Enoyl reductase (ER) domain-containing protein (EGM_00407) in Macaca fascicularis

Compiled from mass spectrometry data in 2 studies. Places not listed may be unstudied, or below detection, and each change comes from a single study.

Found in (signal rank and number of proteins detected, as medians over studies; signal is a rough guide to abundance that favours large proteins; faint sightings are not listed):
• spinal cord [#2200 of 5200 (1 study)]
• cerebral cortex [#2300 of 5300 (1 study)]
• liver [#2900 of 4300 (1 study)]